## CG9480, Uncharacterized protein, isoform B, Drosophila melanogaster [A0A0B4LH29]

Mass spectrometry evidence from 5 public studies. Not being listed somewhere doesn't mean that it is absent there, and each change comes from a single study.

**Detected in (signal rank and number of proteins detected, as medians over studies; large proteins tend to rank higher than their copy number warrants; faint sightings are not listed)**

- whole body [no. 370 of 4300 (2 studies, 180 to 550)]
- head [no. 720 of 5800 (2 studies, 620 to 830)]
- midgut [no. 960 of 2400 (1 study)]

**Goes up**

- indirect flight muscles of adult Drosophila melanogaster; salm knockdown vs wild type: 11x (n=2)

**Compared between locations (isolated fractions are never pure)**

- Drosophila melanogaster; jump muscle vs flight muscle: 1.9x higher (n=2)